## Homo sapiens GPI-N-acetylgalactosamine transferase PGAP4 (PGAP4) [Q9BRR3]

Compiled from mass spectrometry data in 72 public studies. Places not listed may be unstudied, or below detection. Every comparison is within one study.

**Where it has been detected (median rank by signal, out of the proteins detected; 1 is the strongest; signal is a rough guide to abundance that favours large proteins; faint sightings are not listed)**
  Merkel cell carcinoma xenograft tumor (Homo sapiens with Mus musculus) — #1900 of 11000 (1 study)
  iPSC-derived dopaminergic neurons — #2800 of 8800 (1 study)
  BE(2)-C cells — #2800 of 7400 (1 study)
  KM12 cells — #3000 of 6700 (1 study)
  MAST109 cells — #3500 of 8700 (1 study)
  Mast97 cells — #3500 of 8700 (1 study)
  KCNR cells — #3700 of 8700 (1 study)
  pancreatic islets — #3500 of 6900 (1 study)
  cerebral organoids — #3800 of 6900 (2 studies, 2800 to 4700)
  iPSC-derived midbrain dopaminergic neurons — #3700 of 6800 (2 studies, 3600 to 3800)
  proximal tubular epithelial cells — #3600 of 6400 (1 study)
  COR-L24 cells — #4300 of 8500 (1 study)
  OV231 cells — #4100 of 7200 (1 study)
  IMR-90 cells — #4200 of 7500 (1 study)
  medulloblastoma — #4400 of 8200 (1 study)
  medulloblastoma tumor — #4500 of 8300 (1 study)
  iPSC-derived neurons — #4200 of 6900 (3 studies, 4000 to 4700)
  NB1 cells — #4600 of 8300 (2 studies, 3400 to 5800)
  SH-SY5Y cells — #5000 of 9000 (4 studies, 3600 to 6100)
  induced neurons — #4900 of 8700 (2 studies, 4300 to 5600)
  MEG-01 cells — #4600 of 7400 (1 study)
  ARPE-19 cells — #4900 of 8300 (1 study)
  Calu-3 cells — #4700 of 7400 (1 study)
  A549 cells — #4900 of 7900 (5 studies, 3400 to 6400)
  GSC456 glioblastoma stem cells — #4700 of 7000 (1 study)
  melanoma cells — #4900 of 7400 (1 study)
  skin organoid epidermis — #4800 of 7100 (1 study)
  mesangial cells — #4700 of 6800 (1 study)
  prefrontal cortex — #5300 of 8500 (1 study)
  iPSC-derived neuronal cells — #5100 of 7600 (1 study)
  Calu-3 cells (Homo sapiens with Severe acute respiratory syndrome coronavirus 2) — #5000 of 7400 (1 study)
  1321N1 cells — #6300 of 11000 (1 study)
  MCF10A cells — #5500 of 8300 (2 studies, 4700 to 6300)
  induced pluripotent stem cells — #5300 of 7800 (5 studies, 3500 to 6600)
  HEK293 cells — #5600 of 8600 (4 studies, 5200 to 6100)
  SU.86.86 cells — #5500 of 7900 (1 study)
  LS180 cells — #6500 of 11000 (1 study)
  KYSE-270 cells — #5700 of 8300 (1 study)
  kidney tubular epithelial cells — #6100 of 9200 (1 study)
  HEK293T cells — #6200 of 9600 (3 studies, 4600 to 6500)
  embryoid bodies — #6500 of 9500 (1 study)
  HCT116 cells — #7400 of 11000 (1 study)

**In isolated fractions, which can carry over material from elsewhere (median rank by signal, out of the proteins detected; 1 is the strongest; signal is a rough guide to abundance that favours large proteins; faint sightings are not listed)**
  IMR-5 cells, plasma membrane — #810 of 4500 (1 study)
  A549 cells, early endosomes (Homo sapiens with Influenza A virus) — #1100 of 7400 (1 study)
  neuroblastoma xenograft, plasma membrane — #1000 of 4400 (1 study)
  SK-N-BE(2)-C cells, plasma membrane — #1300 of 4900 (1 study)
  NGP cells, plasma membrane — #1400 of 5500 (1 study)
  NBL-S cells, plasma membrane — #1400 of 4800 (1 study)

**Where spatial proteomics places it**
  Golgi apparatus — U2OS cells, iNeurons
  golgi apparatus — Flp-In 293 cells, SGBS adipocytes

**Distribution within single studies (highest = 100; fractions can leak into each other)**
  COR-L24 cells 100, KYSE-270 cells 33, SU.86.86 cells 32

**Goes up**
  LIN28B siRNA vs non-targeting control siRNA [human Daoy medulloblastoma cells]: 1.8x (n=3)
  ATP5F1B knockout vs wild type [human HEK293 cells]: 1.5x (n=3)
  MERS-CoV infection (24 h) vs mock [human Huh7 hepatoma cells]: 1.6x (n=3)
  Ngn2-induced neurons (18 days) vs hiPSCs [human hiPSC-derived Ngn2-induced neurons vs human hiPSCs]: 5.5x (n=2)
  day 7 of neuronal induction vs undifferentiated iPSCs [human iPSC-derived cells carrying doxycycline-inducible NGN2, cultured feeder-free]: 1.9x (n=3)
  day 14 of neuronal induction vs undifferentiated iPSCs [human iPSC-derived cells carrying doxycycline-inducible NGN2, cultured feeder-free]: 2.4x (n=3)
  squamous cell carcinoma vs adenocarcinoma [early-stage non-small cell lung cancer tumours]: 1.6x (n=32)
  500 nM brequinar (7 days) vs DMSO [human PaTu-8902 pancreatic cancer cells]: 1.9x (n=3)
  5 uM brequinar (7 days) vs DMSO [human PaTu-8902 pancreatic cancer cells]: 1.5x (n=3)
  JNJ-64619178 plus indisulam (96 h) vs DMSO [human PSN1 pancreatic cancer cells]: 1.7x (n=8)
  retinoic acid in 10% FBS for 6 days vs undifferentiated [human SH-SY5Y neuroblastoma cells]: 2x (n=3)

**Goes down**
  22Rv1 prostate cancer cells vs benign RWPE-1 cells, both in MEM [human 22Rv1 prostate cancer cells vs human RWPE-1 benign prostate epithelial cells]: quantified only in RWPE-1 MEM (n=3)
  TGS1 knockdown vs control shRNA [human acute myeloid leukaemia cells]: 1.5x (n=3)
  embryoid body differentiation vs undifferentiated stem cells [embryoid bodies differentiated from human HS980 embryonic stem cells vs human HS980 embryonic stem cells]: 2.2x (n=3)
  induced hepatocytes vs iPSCs, both control [induced hepatocytes differentiated from human iPSCs in culture vs human induced pluripotent stem cells]: quantified only in iPSC control (n=5)
  iPSC-derived endothelial cells (day 21) vs undifferentiated iPSCs [human iPSC-derived endothelial cells vs human induced pluripotent stem cells]: 5.1x (n=3)
  day 17 of differentiation vs day 0 [human induced pluripotent stem cells differentiated into keratinocytes in culture]: quantified only in Day 0 (n=5)
  chronic BRAF-inhibitor resistant vs parental, both DMSO-treated [human K029A melanoma cells]: 7.4x (n=3)
  LNCaP prostate cancer cells vs benign RWPE-1 cells, both in MEM [human LNCaP prostate cancer cells vs human RWPE-1 benign prostate epithelial cells]: quantified only in RWPE-1 MEM (n=3)
  PC3 prostate cancer cells vs benign RWPE-1 cells, both in MEM [human PC3 prostate cancer cells vs human RWPE-1 benign prostate epithelial cells]: quantified only in RWPE-1 MEM (n=3)

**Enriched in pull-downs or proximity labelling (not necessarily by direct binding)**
  NDUFA9 pull-down vs mitochondrial-targeted control, empty vector, DMSO [streptavidin pull-downs of mitochondrial fractions from human cultured cells expressing TurboID (BF) fusions]: 2.8x (n=3)
  ATP5A pull-down vs mitochondrial-targeted control, empty vector, DMSO [streptavidin pull-downs of mitochondrial fractions from human cultured cells expressing TurboID (BF) fusions]: 2.6x (n=3)
  wild-type envelope pull-down vs control pull-down [anti-FLAG pull-downs from human HaCaT keratinocytes expressing FLAG-tagged dengue virus envelope protein]: 4.4x (n=3)
  E273T envelope pull-down vs control pull-down [anti-FLAG pull-downs from human HaCaT keratinocytes expressing FLAG-tagged dengue virus envelope protein]: 5.6x (n=3)
  wild-type GCase pull-down vs empty vector control [anti-FLAG pull-downs from human Flp-In T-REx HEK293 cells inducibly expressing V5-FLAG-tagged GCase or empty vector]: 6x (n=2)
  E326K GCase pull-down vs empty vector control [anti-FLAG pull-downs from human Flp-In T-REx HEK293 cells inducibly expressing V5-FLAG-tagged GCase or empty vector]: 6.5x (n=2)
  L444P GCase pull-down vs empty vector control [anti-FLAG pull-downs from human Flp-In T-REx HEK293 cells inducibly expressing V5-FLAG-tagged GCase or empty vector]: 5.3x (n=2)
  SLC6A8 wild-type pull-down vs GFP alone [Strep-Tactin pull-downs from human HEK293 Jump-In cells expressing Strep-HA tagged bait]: quantified only in SLC6A8 WT (n=2)
  EMC1-myc (Bpa variants) pull-down vs empty vector control [anti-myc pull-downs from human HEK293T cells]: quantified only in EMC1-myc Bpa (n=4)

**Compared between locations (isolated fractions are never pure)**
  late vs early endosomes, infected without amphotericin B [Homo sapiens A549 cells]: 2.8x lower (n=3)
  isolated cerebral vessels vs bulk cortical tissue [cortical brain tissue of healthy adult humans]: 2.7x higher (n=4)
  islets vs exocrine tissue, non-pregnant [Homo sapiens]: 2.7x higher (n=6)